== Iqcb1 (IQ motif containing B1), Rattus norvegicus ==

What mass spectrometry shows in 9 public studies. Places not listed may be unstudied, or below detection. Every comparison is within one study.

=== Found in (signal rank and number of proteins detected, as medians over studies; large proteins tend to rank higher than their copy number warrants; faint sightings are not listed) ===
- prostate [no. 1200 of 3900 (1 study)]
- spermatocytes [no. 1400 of 4300 (1 study)]
- spermatids [no. 1600 of 4200 (1 study)]
- neurointermediate lobe of pituitary [no. 2700 of 7300 (2 studies, 2500 to 2900)]
- Sertoli cells [no. 2300 of 4400 (1 study)]
- RCS cells [no. 2000 of 3400 (1 study)]
- frontal cortex [no. 3200 of 6700 (1 study)]
- INS-1E cells [no. 4100 of 10000 (1 study)]
- testis [no. 3200 of 5600 (1 study)]
- heart primordium [no. 3700 of 7200 (1 study)]
- primitive heart tube [no. 3800 of 7100 (1 study)]

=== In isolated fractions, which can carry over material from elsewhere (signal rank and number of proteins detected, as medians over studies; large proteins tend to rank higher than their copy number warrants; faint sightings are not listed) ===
- INS-1E cells, cytoplasm [no. 1900 of 6800 (1 study)]

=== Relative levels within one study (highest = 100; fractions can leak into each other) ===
- fractions of INS-1E cells: cytoplasm 100, whole 31, nucleus 19, membranes 5

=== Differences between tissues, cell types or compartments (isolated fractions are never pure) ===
- Rattus norvegicus INS-1E cells | cytoplasm vs total lysate | 2.5× higher (n=3)
- Rattus norvegicus INS-1E cells | membrane fraction vs total lysate | 6.6× lower (n=3)
- Rattus norvegicus INS-1E cells | nucleus vs total lysate | 1.8× lower (n=3)